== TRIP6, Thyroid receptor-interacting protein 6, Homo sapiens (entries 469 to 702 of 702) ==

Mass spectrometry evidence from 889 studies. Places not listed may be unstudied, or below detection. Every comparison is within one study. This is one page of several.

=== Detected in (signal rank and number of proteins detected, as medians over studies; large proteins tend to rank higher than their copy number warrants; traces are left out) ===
- hESC-derived organoids  rank 3800 of 7200 (1 study)
- Kasumi-1 cells  rank 3200 of 5200 (2 studies, 2800 to 3700)
- SU.86.86 cells  rank 4000 of 7900 (1 study)
- A549 cells (Homo sapiens with Influenza A virus)  rank 4200 of 8600 (3 studies, 2000 to 5900)
- monocyte-derived macrophages  rank 3400 of 5800 (3 studies, 3000 to 4000)
- Huh7 cells (Homo sapiens with SARS coronavirus)  rank 3600 of 6500 (1 study)
- iPSC-derived neurons  rank 3600 of 6300 (2 studies, 3100 to 4100)
- SK-N-SH cells (Homo sapiens with Severe acute respiratory syndrome coronavirus 2)  rank 3100 of 4600 (1 study)
- ML-2 cells  rank 3600 of 5800 (1 study)
- stem cell-derived cerebral organoids  rank 3500 of 5600 (1 study)
- MDA-MB-231-LM2 cells  rank 3500 of 5600 (1 study)
- intestinal organoid monolayers (Homo sapiens with microbial community)  rank 3800 of 6300 (1 study)
- iPSC-derived microglia  rank 4000 of 6700 (2 studies, 3900 to 4000)
- GSC456 glioblastoma stem cells  rank 4100 of 7000 (1 study)
- HFFF-TERT fibroblasts (Homo sapiens with human cytomegalovirus)  rank 3800 of 5800 (1 study)
- Huh7 cells (Homo sapiens with MERS coronavirus)  rank 4100 of 6900 (1 study)
- pancreatic cancer cells  rank 4200 of 7000 (2 studies, 3800 to 4700)
- N/TERT-1 keratinocytes  rank 4200 of 6900 (1 study)
- SW620 cells  rank 4500 of 7900 (1 study)
- microglia  rank 4300 of 7200 (1 study)
- KYSE-270 cells  rank 4600 of 8300 (1 study)
- iPSC-derived midbrain progenitor cells  rank 4200 of 6700 (1 study)
- myocardium  rank 4000 of 6000 (1 study)
- THP-1 macrophages (Homo sapiens with Vaccinia virus)  rank 4400 of 7200 (1 study)
- JJN-3 cells  rank 4900 of 8400 (1 study)
- NCI-H929 cells  rank 4900 of 8500 (1 study)
- LS1034 cells  rank 4700 of 7900 (1 study)
- KM12C cells  rank 4400 of 6800 (1 study)
- lymphoma cell lines  rank 5100 of 9100 (1 study)
- iPSC-derived endothelial cells  rank 4400 of 6700 (1 study)
- KM12 cells  rank 4600 of 6700 (1 study)
- SK-N-BE(2) cells  rank 5100 of 7600 (1 study)
- leukemic stem/progenitor cells  rank 5300 of 7800 (1 study)
- SK-MEL-2 cells  rank 5500 of 8000 (1 study)
- KCNR cells  rank 6000 of 8700 (1 study)
- iPSC-derived macrophages  rank 6200 of 9100 (1 study)
- Merkel cell carcinoma xenograft tumor (Homo sapiens with Mus musculus)  rank 7000 of 11000 (1 study)

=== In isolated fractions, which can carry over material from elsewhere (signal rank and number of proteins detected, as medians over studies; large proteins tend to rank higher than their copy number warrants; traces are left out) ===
- virions (Human betaherpesvirus 5 with Homo sapiens)  rank 190 of 2300 (2 studies, 180 to 190)
- OE21 cells, culture medium  rank 150 of 1200 (1 study)
- cerebral cortex, microvessels  rank 750 of 6100 (1 study)
- IMR-90 cells, insoluble fraction  rank 860 of 7300 (1 study)
- aorta, whole extract  rank 490 of 2000 (1 study)
- aorta, heparin cation exchange peak  rank 530 of 1900 (1 study)
- fibroblasts, cytosol  rank 950 of 6100 (1 study)
- K562 cells, NP-40-soluble fraction  rank 980 of 5400 (1 study)
- fibroblasts, cytosol (Homo sapiens with Murine respirovirus)  rank 1100 of 5900 (1 study)
- iPSC-derived astrocytes, extracellular vesicles  rank 1000 of 3600 (1 study)
- foreskin fibroblasts, cytoplasm  rank 1300 of 5900 (1 study)
- LAPC-4 cells, extracellular vesicles  rank 1500 of 5600 (1 study)

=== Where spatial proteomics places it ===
- cytosol  HEK293 cells, SGBS adipocytes, SGBS preadipocytes, A549 cells

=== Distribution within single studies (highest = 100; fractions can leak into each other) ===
- bone cancer cell lines 100, soft tissue cancer cell lines 94, kidney cancer cell lines 90, central nervous system cancer cell lines 88, down to prostate cancer cell lines 11
- SUM149PT cells 100, BT-20 cells 92, MDA-MB-157 cells 89, HCC1143 cells 81, down to T47D cells 36
- RKO cells 100, induced pluripotent stem cells 76, HT-29 cells 19
- A-498 cells 100, ACHN cells 63, Caki-2 cells 20, Caki-1 cells 19, down to ECRF24 cells 7
- OCI-AML3 cells 100, PLB-985 cells 73, HL-60 cells 61, MM6 cells 54, down to HEL92.1.7 cells 5
- ALL-PO cells 100, BE-13 cells 95, PEER cells 88, SEM cells 77, down to CCRF-CEM cells 25
- foreskin fibroblasts 100, embryonic stem cells 74, 2102Ep cells 35
- CAL-33 cells 100, SK-N-AS cells 66, HEK293T cells 46, Jurkat cells 18
- RPE1 cells 100, U2OS cells 86, HCT116 cells 64, HEK293T cells 29
- PH5CH hepatocytes 100, HuH-1 cells 89, SNU-387 cells 83, Hep3B cells 76, down to PLC/PRF/5 cells 1
- A431 cells 100, NCI-H1975 cells 89, MCF7 cells 79, K562 cells 76, down to SK-MEL-2 cells 9
- Panc 10.05 cells 100, SW1990 cells 96, AsPC-1 cells 36, HPAC cells 25, down to PANC-1 cells 4
- MCF7 cells 100, K562 cells 36, RKO cells 30, GAMG cells 26, down to Jurkat cells 1
- PH5CH cells 100, HuH-1 cells 90, SNU-387 cells 82, Hep3B cells 77, down to PLC/PRF/5 cells 1
- NCI-H1975 cells culture medium 100, NCI-H1437 cells culture medium 29
- GIN31 cells membranes 100, GIN28 cells membranes 34, GIN8 cells membranes 29, astrocytes membranes 24
- pancreatic stellate cells 100, PANC-1 and stellate cell co-culture 42
- KURAMOCHI cells 100, CaOV3 cells 79, OVSAHO cells 63, JHOC-5 cells 46, down to NIH:OVCAR-3 cells 12
- K562 cells 100, MOLM-16 cells 23, NOMO-1 cells 23
- BT-549 cells 100, MCF10A cells 48, MDA-MB-231 cells 40

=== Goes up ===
- human A375 melanoma cells; gemcitabine (20 nM, 24 h) vs untreated: 1.9× (n=3)
- human A549 lung carcinoma cells; cisplatin vs dimethylformamide vehicle: 1.7× (n=5)
- human A673 Ewing sarcoma cells with doxycycline-inducible EWSR1-FLI1 shRNA; doxycycline-induced EWSR1-FLI1 knockdown vs untreated: 1.8× (n=3)
- primary B cells isolated from human peripheral blood and cultured; EBV infection (2 days) vs uninfected: 2.3× (n=3)
- primary B cells isolated from human peripheral blood and cultured; EBV infection (4 days) vs uninfected: 4.4× (n=3)
- primary B cells isolated from human peripheral blood and cultured; EBV infection (7 days) vs uninfected: 4.6× (n=3)
- primary B cells isolated from human peripheral blood and cultured; EBV infection (14 days) vs uninfected: 4.5× (n=3)
- primary B cells isolated from human peripheral blood and cultured; EBV infection (28 days) vs uninfected: 4.4× (n=3)
- human BT-549 breast cancer cells vs human MCF-10A breast epithelial cells; BT-549 triple-negative breast cancer cells vs non-tumorigenic MCF-10A cells: 2.1× (n=9)
- colon tissue from colorectal cancer patients; colorectal cancer tumor vs adjacent normal tissue: 1.5× (n=45)
- mitochondria isolated from cultured human cells; STOML2 knockout vs wild type: 1.8× (n=3)
- cultured human cells (FamC set); Torin vs DMSO: 1.3× (n=4)
- human HCC827 lung adenocarcinoma cells; gefitinib-resistant HCC827/GR vs parental HCC827: 2.6× (n=3)
- human HEK293 cells; formalin fixation vs fresh-frozen, 120 min heat incubation: 3.9× (n=4)
- human HEK293 Flp-In T-REx cells; ATP5MG-tFT expression vs no fusion protein: 1.5× (n=4)
- human HEK293 Flp-In T-REx cells; ATP5MG-tFT vs ILE-Deg-tFT expression: 1.7× (n=4)
- human HEK293 cells; COX6B1 knockout vs wild type: 1.8× (n=3)
- human HEK293 cells; SDHA knockout vs control: 1.7× (n=3)
- human HEK293T cells; NDUFA8 knockout vs wild type: 1.6× (n=3)
- human HEK293T cells; ATP5PD knockout vs wild type: 1.7× (n=3)
- human induced pluripotent stem cells differentiated into keratinocytes in culture; passage 0 vs day 17 of differentiation: 1.7× (n=5)
- human JeKo-1 mantle cell lymphoma cells with CRISPR activation; RNF19B activation vs non-targeting control, both after CTL019 CAR-T cells: 2.2× (n=3)
- human K029A melanoma cells; chronic BRAF-inhibitor resistant vs parental, both DMSO-treated: 11× (n=3)
- lysosomes isolated by Lyso-IP from human K562 CRISPRi cells (total lysosomal extract); MYLIP knockdown vs non-targeting control: 1.4× (n=3)
- chromatin-enriched fraction of human H9 naive pluripotent stem cells; DNMT3L knockout vs wild type: 1.6× (n=3)
- human PC-3 prostate cancer cells; long-term zinc treatment vs untreated: 7.6× (n=3)
- human RD embryonal rhabdomyosarcoma cells; STAU1 knockdown vs control: 2.3× (n=3)
- chromatin fraction of human U2OS cells; H2O2 (5 min) vs untreated: 2.1× (n=4)
- chromatin fraction of human U2OS cells; H2O2 (20 min) vs untreated: 2.1× (n=4)
- chromatin fraction of human U2OS cells; H2O2 (60 min) vs untreated: 1.6× (n=4)
- tissue-engineered human veins; reconditioning with whole blood vs decellularized: 1.4× (n=15)

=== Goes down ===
- human 22Rv1 prostate cancer cells vs human RWPE-1 benign prostate epithelial cells; 22Rv1 prostate cancer cells vs benign RWPE-1 cells, both in MEM: quantified only in RWPE-1 MEM (n=3)
- human A375 melanoma cells; gemcitabine plus JNK-IN-8 vs gemcitabine alone: 1.6× (n=3)
- human A375 melanoma cells; CR-1-31-B (10 nM, 36 h) vs DMSO: 1.5× (n=4)
- human A549 lung carcinoma cells; PRDX6 knockdown vs control siRNA: quantified only in Control (n=3)
- human A549 lung carcinoma cells; PRDX6 knockdown vs control siRNA, both with 4 Gy ionizing radiation: 1.8× (n=3)
- adrenal gland tissue from children; adrenocortical tumour vs normal adrenal tissue: 2.2× (n=32)
- primary human brain astrocytes cultured from healthy cortical tissue; HIV-1 and SARS-CoV-2 co-infection vs mock: 1.4× (n=3)
- brain organoids derived from human induced pluripotent stem cells; prototypic OROV BeAn infection vs mock: 2.1× (n=3)
- brain organoids derived from human induced pluripotent stem cells; novel reassortant OROV infection vs mock: 3.4× (n=3)
- 10-week cortical organoids differentiated from human induced pluripotent stem cells vs human induced pluripotent stem cells (UCLiOO017-A-1 line); cortical organoids (IDMA medium) vs undifferentiated iPSCs: quantified only in iPSC (n=3)
- human neural stem cells differentiated in culture for 14 days vs human neural stem cells in culture; 14 days of differentiation (PBS) vs undifferentiated: 2.3× (n=3)
- embryoid bodies differentiated from human hi12 iPSCs vs human hi12 induced pluripotent stem cells; embryoid bodies vs iPSCs: 1.3× (n=3)
- FACS-sorted erythroid cells from in vitro differentiation of human CD34+ hematopoietic stem and progenitor cells; polychromatophilic stage vs late basophilic stage: 2.5× (n=4)
- patient-derived GNS166 glioma stem cells cultured as adherent neural stem cell cultures; 5 µM FRB44 vs untreated: 3× (n=4)
- patient-derived GNS166 glioma stem cells cultured as adherent neural stem cell cultures; 5 µM FRB56 vs untreated: 3.7× (n=4)
- human HEK293T cells; MG132 vs DMSO in complete medium: 1.9× (n=4)
- human induced pluripotent stem cells undergoing hepatogenic differentiation; day 12 of hepatogenic differentiation vs day 0 undifferentiated: 2.2× (n=4)
- human induced pluripotent stem cells undergoing hepatogenic differentiation; day 12 of HC3X differentiation vs day 0 undifferentiated: 3.5× (n=4)
- human induced pluripotent stem cells undergoing hepatogenic differentiation; day 20 of HC3X differentiation vs day 0 undifferentiated: 6.1× (n=4)
- 3D spheroids of primary human hepatocytes; serum-free substitute vs fetal bovine serum at seeding, 1 week culture: 1.9× (n=4)
- human embryonic stem cell-derived skeletal muscle myotubes (GENEA016 line) differentiated in culture; follistatin vs untreated: 1.8× (n=3)
- human HFF-1 foreskin fibroblasts; HCMV infection (72 h) vs mock, in wild-type cells: 1.5× (n=4)
- human HL-60 acute myeloid leukemia cells; venetoclax-azacitidine resistant subline vs parental: 3.2× (n=4)
- human HL-60 cells; ATRA (10 µM, 72 h) vs no ATRA, wild type: 2.3× (n=2)
- human imBMEP-A immortalized bone marrow erythroid progenitor cells; day 7 vs day 0 of differentiation: 11× (n=8)
- induced hepatocytes differentiated from human iPSCs in culture vs human induced pluripotent stem cells; induced hepatocytes vs iPSCs, both control: 1.7× (n=5)
- human hiPSC-derived Ngn2-induced neurons vs human hiPSCs; Ngn2-induced neurons (18 days) vs hiPSCs: 24× (n=2)
- human iPSC-derived NGN2-induced glutamatergic neurons; differentiation time point 10 vs time point 1: 2.8× (n=2)
- H9 human embryonic stem cells differentiating into induced neurons by NGN2 induction; day 1 vs day 0 of neuronal differentiation: 1.7× (n=2)
- H9 human embryonic stem cells differentiating into induced neurons by NGN2 induction; day 2 vs day 0 of neuronal differentiation: 2.8× (n=2)
- H9 human embryonic stem cells differentiating into induced neurons by NGN2 induction; day 4 vs day 0 of neuronal differentiation: 3.3× (n=2)
- H9 human embryonic stem cells differentiating into induced neurons by NGN2 induction; day 6 vs day 0 of neuronal differentiation: 6.5× (n=2); this study has 3 more such comparisons
- human iPSC-derived NGN2-induced glial-free excitatory neurons (igNeurons) differentiated from iPSCs; day 40 neurons vs undifferentiated iPSCs: 18× (n=3)
- human iPSC-derived cells carrying doxycycline-inducible NGN2, cultured feeder-free; day 7 of neuronal induction vs undifferentiated iPSCs: 36× (n=3)
- human iPSC-derived cells carrying doxycycline-inducible NGN2, cultured feeder-free; day 14 of neuronal induction vs undifferentiated iPSCs: 24× (n=3)
- human induced pluripotent stem cells 201B7 vs human dermal fibroblasts HDF1388 in culture; iPSC 201B7 vs parental dermal fibroblasts: 2× (n=3)
- infrarenal abdominal aorta tissue from human adults; aneurysm tissue without thrombus vs control aorta: 20× (n=5)
- human iPSC-derived cardiomyocytes; day 60 vs day 5 of maturation, wild type: 5× (n=3)
- human KOLF2.1J iPSCs differentiated into neurons in culture; day 3 of neuronal differentiation vs undifferentiated iPSCs: 7× (n=5)
- human KOLF2.1J iPSCs differentiated into neurons in culture; day 7 of neuronal differentiation vs undifferentiated iPSCs: 29× (n=5)
- human KOLF2.1J iPSCs differentiated into neurons in culture; day 10 of neuronal differentiation vs undifferentiated iPSCs: quantified only in day 0 (n=5)
- human KOLF2.1J iPSCs differentiated into neurons in culture; day 14 of neuronal differentiation vs undifferentiated iPSCs: quantified only in day 0 (n=5); this study has 2 more such comparisons
- human NGN3-inducible iPSC-derived neurons (NGN3m line) differentiated in culture; day 5 vs day 0 of doxycycline-induced NGN3 differentiation: quantified only in Day 0 (n=3)
- human Ff-I01 iPSCs differentiated into hepatocyte-like cells in 2D culture; day 7 of differentiation vs day 0 iPSCs: 1.7× (n=3)
- human Ff-I01 iPSCs differentiated into hepatocyte-like cells in 2D culture; day 9 of differentiation vs day 0 iPSCs: 1.9× (n=3)
- human Ff-I01 iPSCs differentiated into hepatocyte-like cells in 2D culture; day 11 of differentiation vs day 0 iPSCs: 1.8× (n=3)
- human Ff-I01 iPSCs differentiated into hepatocyte-like cells in 2D culture; day 13 of differentiation vs day 0 iPSCs: 1.7× (n=3); this study has 2 more such comparisons
- human K562 cells with SNORD127 gene inactivated; PMA vs untreated, in SNORD127-inactivated cells: 1.8× (n=3)
- human LNCaP prostate cancer cells vs human RWPE-1 benign prostate epithelial cells; LNCaP prostate cancer cells vs benign RWPE-1 cells, both in MEM: quantified only in RWPE-1 MEM (n=3)
- human LUHMES cells differentiated towards neurons in culture; day 15 of differentiation vs day 0, wild type: quantified only in WT day 0 (n=3)
- early-stage non-small cell lung cancer tumours; large cell neuroendocrine carcinoma vs adenocarcinoma: 1.4× (n=10)
- human MCF7 breast cancer cells; STARD7 shRNA knockdown vs control shRNA: 2.3× (n=3)
- human MCF7 breast cancer cells; long-term estrogen-deprived (LTED) vs parental, both serum-starved and unstimulated: quantified only in parental 0 min (n=3)
- human MCF7 breast cancer cells; long-term estrogen-deprived (LTED) cells in their own estrogen-free medium vs parental cells in normal medium: quantified only in parental (n=3)
- human MCF7 breast cancer cells; long-term estrogen deprivation vs parental regular medium: 25× (n=3)
- human MDA-MB-231 triple-negative breast cancer cells; cisplatin-resistant vs cisplatin-sensitive: 1.6× (n=3)
- human MO3.13 oligodendroglial cell line; PMA (96 h) vs untreated: 1.7× (n=3)
- primary human myotubes differentiated in culture from skeletal muscle myoblasts in serum-free medium; day 10 vs day 1 of differentiation, with IGF1: 1.6× (n=4)
- human OCI-Ly8 diffuse large B cell lymphoma cells; DOT1L inhibitor plus EZH2 inhibitor vs DMSO: 1.5× (n=4)
- human high-grade serous ovarian cancer cells; BCL2 inhibitor (72 h) vs DMSO: 1.7× (n=3)
- human pancreatic ductal adenocarcinoma cells; sotorasib plus JWJ-01-306 vs sotorasib alone (3 days): 1.7× (n=3)
- human pancreatic ductal adenocarcinoma cells; JWJ-01-306 (5 days) vs DMSO: 2× (n=3)
- human pancreatic ductal adenocarcinoma cells; sotorasib plus JWJ-01-306 vs sotorasib alone (5 days): 2.3× (n=3)
- conditioned medium of human pancreatic stellate cells; SHP099 vs DMSO: 2× (n=3)
- human PaTu-8902 pancreatic cancer cells; 500 nM brequinar (7 days) vs DMSO: 1.3× (n=3)
- human PaTu-8988T pancreatic cancer cells; 500 nM brequinar (24 h) vs DMSO: 1.3× (n=3)
- human PaTu-8988T pancreatic cancer cells; 5 uM brequinar (24 h) vs DMSO: 1.4× (n=3)
- human PC3 prostate cancer cells vs human RWPE-1 benign prostate epithelial cells; PC3 prostate cancer cells vs benign RWPE-1 cells, both in MEM: 5.3× (n=3)
- human ReNcell neural stem cells differentiated into neurons; day 3 vs day 0 of neuronal induction, 2D culture: 1.4× (n=2)
- human ReNcell neural stem cells differentiated into neurons; day 3 vs day 0 of neuronal induction, 3D culture: 1.7× (n=2)
- human ReNcell neural stem cells differentiated into neurons; day 8 vs day 0 of neuronal induction, 3D culture: 1.7× (n=2)
- human ReNcell neural stem cells differentiated into neurons; day 18 vs day 0 of neuronal induction, 3D culture: 1.8× (n=2)
- in vitro differentiated human SGBS adipocytes; 10 µM TBBPS vs DMSO (4 days): 1.7× (n=4)
- in vitro differentiated human SGBS adipocytes; rosiglitazone vs DMSO (8 days): 1.6× (n=3)
- in vitro differentiated human SGBS adipocytes; 10 µM TBBPS vs DMSO (8 days): 1.9× (n=4)
- in vitro differentiated human SGBS adipocytes; 10 µM TCBPS vs DMSO (8 days): 1.7× (n=4)
- human SH-SY5Y neuroblastoma cells; differentiation for 10 days vs undifferentiated, wild type: 5× (n=3)
- human SW620 colorectal adenocarcinoma cells vs human SW480 colorectal adenocarcinoma cells; SW620 vs SW480 cells: 1.6× (n=3)
- undifferentiated human THP-1 monocytic cells; 20 nm ammonium gold nanoparticles (15 µg/mL, 24 h) vs untreated: 1.6× (n=3)
- PMA-differentiated human THP-1 macrophages vs human THP-1 cells; PMA-differentiated M0 macrophages vs undifferentiated THP-1 monocytes: 1.7× (n=3)
- human naive pluripotent stem cells differentiated in 2D culture toward trophectoderm; 2% DMSO vs N2B27 medium without DMSO: 1.9×

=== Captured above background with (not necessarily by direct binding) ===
- co-immunoprecipitates from transfected human cells; IL-23alpha co-IP vs empty vector, both UV-irradiated: 3× (n=3)
- streptavidin pull-downs from human cells expressing miniTurbo-OPTN-GFP; biotin labeling vs no biotin, both after bafilomycin A1 pretreatment: 7.9× (n=4)
- BioID proximity-labeling pull-downs from human Flp-In T-REx 293 cells; BirA-ADAR1 p150 vs BirA-GFP, both interferon alpha 2a treated: quantified only in p150 IFN (n=3)
- BioID proximity-labeling pull-downs from human Flp-In T-REx 293 cells; BirA-ADAR1 p150 vs BirA-GFP, both poly(I:C) treated: 2.1× (n=3)
- lncRNA RAP-MS pull-downs from human foreskin fibroblasts lytically infected with HCMV Toledo; RNA1.2 sense probe vs antisense probe: quantified only in RNA1.2 sense (n=2)
- anti-V5 pull-downs from human HAP1 cells; GSE1-V5 pull-down vs untagged control pull-down, both etoposide-treated: 2× (n=3)
- streptavidin pull-downs of biotinylated proteins from human HEK293 Flp-In T-REx cells carrying BirA*-FLAG-HDLBP; BirA*-FLAG-HDLBP induced (doxycycline) vs uninduced, both with biotin: quantified only in HDLBP BioID (n=2)
- streptavidin pull-downs of biotinylated proteins from human HEK293 cells; APEX2-CFTR WT pull-down vs non-transfected cells: quantified only in APEX2-CFTR WT (n=3)
- GFP-Trap pull-downs from human HEK293 Flp-In T-REx cells; ATP5MG-tFT pull-down vs pull-down from cells without fusion protein: 2.4× (n=4)
- streptavidin pull-downs of biotinylated proteins from human HEK293 DPP9 knockout Flp-In T-REx cells; HA-miniTurboID-DPP9 S730A pull-down vs cells without bait, both with thapsigargin: 9.3× (n=2)
- anti-HA immunoprecipitates from human HEK293 Flp-In T-REx FAM136A knockout cells grown on glucose; HA-CCDC127 pull-down vs mock, both in FAM136A knockout cells: quantified only in HA-CCDC127 (n=4)
- Halo-tag affinity purifications from transiently transfected human 293T cells; Halo-SAP25 LL149-150AA pull-down vs Halo alone: quantified only in SAP25 LL149-150AA (n=3)
- anti-FLAG pull-downs from human HEK293T cells; FLAG-SCRIB pull-down vs control pull-down: 7.9× (n=9)
- streptavidin pull-downs from human HEK293T cells transiently expressing BirA* fusion proteins; BirA*-PHF21A pull-down vs BirA*-NLS: 3.3× (n=3)
- human 293T cells expressing APEX2 alone or APEX2-tagged ER exit site components; APEX2-SEC23B vs APEX2 alone, in parental cells: quantified only in PAR SEC23B (n=4)
- streptavidin pull-downs of biotinylated proteins from human HEK293T cells expressing BioID-Myc constructs; BioID-Myc-EYA4 pull-down vs BioID-Myc alone: 3.5× (n=4)
- streptavidin pull-downs of APEX2-labelled proteins from doxycycline-induced human HEK293T cells expressing APEX2 fusion constructs; wild-type TTP-APEX2 pull-down vs GFP-APEX2 control: 2.7× (n=3)
- streptavidin pull-downs of biotinylated proteins from human HEK-293T cells transduced with lentiviral constructs; TurboID::SQSTM1 pull-down vs TurboID alone: 5.9× (n=4)
- anti-Flag pull-downs from human HEK293T cells; Flag-p62 pull-down vs empty vector pull-down: 23× (n=3)
- anti-FLAG pull-downs from human Huh7 cells; ATG7(2) pull-down vs empty vector pull-down: 3.3× (n=3)
- anti-FLAG pull-downs from human Huh7 cells; ATG7(2) pull-down vs uninduced control pull-down: 3.3× (n=3)
- streptavidin BioID pull-downs from human LX-2 hepatic stellate cells; BirA-YAP pull-down vs BirA empty: 3.3× (n=3)
- streptavidin BioID pull-downs from human LX-2 hepatic stellate cells; BirA-TAZ pull-down vs BirA empty: 2.8× (n=3)
- anti-HA pull-downs from human MCF-10A cells; HA-PEAK3 pull-down vs empty vector pull-down, both with EGF for 5 min: quantified only in PEAK3 EGF (n=3)
- BAR pull-downs from human MCF7 cells; ERα BAR vs no-primary-antibody control: 2.8× (n=3)
- anti-GFP nanobody pull-downs from nuclear extracts of human U2OS cells; YFP-PML pull-down vs wild-type control pull-down, both untreated: 3.2× (n=4)
- streptavidin pull-downs of biotinylated proteins from human U87-MG cells expressing doxycycline-induced MX2 constructs with TurboID; MX2-TurboID fusion vs TurboID released from MX2 (T2A control), no interferon: 2.2× (n=4)
- streptavidin pull-downs of biotinylated proteins from human U87-MG cells expressing doxycycline-induced MX2 constructs with TurboID; MX2-TurboID fusion vs TurboID released from MX2 (T2A control), both infected with HSV-1: 2.2× (n=4)

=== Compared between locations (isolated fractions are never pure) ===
- Homo sapiens; embryonal carcinoma cells vs foreskin fibroblasts: 2.6× lower (n=3)
- Homo sapiens A549 cells; late vs early endosomes, infected without amphotericin B: 2× lower (n=3)
- Homo sapiens culture medium; CAF secretome vs colorectal cancer cell secretome: 1.7× higher (n=9)
- Homo sapiens cultured cells; nucleus vs cytoplasm in mock-infected cells: 2.1× lower (n=4)
- laser-microdissected epithelial cells from human fallopian tube lesions and high-grade serous carcinoma; FOXJ1-positive vs FOXJ1-negative epithelium: 2.4× lower (n=25)
- Homo sapiens; foreskin fibroblasts vs H9 embryonic stem cells: 1.3× higher (n=3)
- Homo sapiens foreskin fibroblasts; nuclear vs cytoplasmic fraction, mock-infected: 4.4× lower (n=3)
- Homo sapiens; HepG2 cells vs PH5CH hepatocytes: 24× lower (n=3)
- Homo sapiens; HLE cells vs PH5CH hepatocytes: 48× lower (n=3)
- Homo sapiens; HT-29 cells vs iPSCs: 3.9× lower (n=3)
- Homo sapiens; KURAMOCHI vs OVSAHO cells: 1.6× higher (n=6)
- Homo sapiens; KURAMOCHI vs NIHOVCAR3 cells: 8.2× higher (n=6)
- human neural stem cells; nucleus vs cytosol: 1.8× lower (n=4)
- Homo sapiens; islets vs exocrine tissue, non-pregnant: 2.3× lower (n=6)
- Homo sapiens; stroma vs tumor epithelium: 2.2× higher (n=15)
- Homo sapiens; RKO cells vs iPSCs: 1.3× higher (n=3)

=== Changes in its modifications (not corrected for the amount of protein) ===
- S142 phosphorylation (Q15654): human BT-474 cells; 10% serum (10 min) vs untreated: 1.6× higher (n=4)
- S142 phosphorylation (Q15654): human DLD-1 cells; 10% serum (10 min) vs untreated: 1.9× higher (n=4)
- S2 phosphorylation (Q15654): human HaCaT cells; 10% serum (10 min) vs untreated: 13× lower (n=4)
- S71 phosphorylation (Q15654): human cardiac myocytes (HCM) in culture; 10% serum (10 min) vs untreated: 43× higher (n=4)
- S71 phosphorylation (Q15654): human HaCaT cells; 10% serum (10 min) vs untreated: 7.4× lower (n=4)
- S92 phosphorylation (Q15654): human retinal pigment epithelial cells; okadaic acid vs untreated: 3.1× higher (n=3)
- S92 phosphorylation (Q15654): differentiated human SGBS adipocytes at day 12 vs human SGBS preadipocytes; differentiated adipocytes (solvent) vs preadipocytes: 3.2× lower (n=4)
- T27 phosphorylation (Q15654): human ML-1 cells; 10% serum (10 min) vs untreated: 1.6× higher (n=4)